== Art7 (Protein arginine N-methyltransferase 7) in Drosophila melanogaster ==

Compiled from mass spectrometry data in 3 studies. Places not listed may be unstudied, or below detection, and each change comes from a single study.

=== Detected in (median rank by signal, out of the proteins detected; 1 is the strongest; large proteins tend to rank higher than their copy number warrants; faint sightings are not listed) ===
prepupa | rank 3200 of 6900 (1 study)
S2R+ cells | rank 2600 of 4200 (1 study)
larva | rank 3200 of 5000 (1 study)
testis | rank 3700 of 5700 (1 study)